CHLRE_10g459500v5 Nucleolar GTP-binding protein 1 in Chlamydomonas reinhardtii

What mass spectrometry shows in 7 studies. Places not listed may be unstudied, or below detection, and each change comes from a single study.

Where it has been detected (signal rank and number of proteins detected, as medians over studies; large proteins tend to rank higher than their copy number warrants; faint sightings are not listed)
cultured cells	no. 1300 of 3400 (7 studies, 980 to 2000)

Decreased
very low CO2 (24 h) vs high CO2, in wild type, in Chlamydomonas reinhardtii CC-4349 cells grown photoautotrophically: 1.8x (n=6)
very low CO2 (24 h) vs high CO2, in CP12 deletion mutant, in Chlamydomonas reinhardtii CC-4349 cells grown photoautotrophically: 1.9x (n=6)